Title: Gallus gallus CLCN5 – Chloride channel protein

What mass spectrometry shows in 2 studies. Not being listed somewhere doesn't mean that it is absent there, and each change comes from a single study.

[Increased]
day 15 vs day 1 of chondrogenic culture, in chondrogenic micromass cultures from chicken embryonic limb bud chondroprogenitor cells: 3.8× (n=3)
day 6 vs day 1 of chondrogenic culture, in chondrogenic micromass cultures from chicken embryonic limb bud chondroprogenitor cells: 2.2× (n=3)

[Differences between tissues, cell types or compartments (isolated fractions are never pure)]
migrasomes (collagen) vs cell body, in Gallus gallus embryo cells: 1.7× higher (n=3)